**PBDE 47**

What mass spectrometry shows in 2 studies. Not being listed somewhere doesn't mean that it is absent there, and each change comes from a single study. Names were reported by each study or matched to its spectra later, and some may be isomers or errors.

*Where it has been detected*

visceral adipose tissue (Homo sapiens)  1 study
liver (Homo sapiens)  1 study
subcutaneous adipose tissue (Homo sapiens)  1 study
blood serum (Homo sapiens)  1 study

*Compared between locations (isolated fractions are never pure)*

liver vs visceral adipose tissue, in Homo sapiens: 5.5-fold lower (n=11)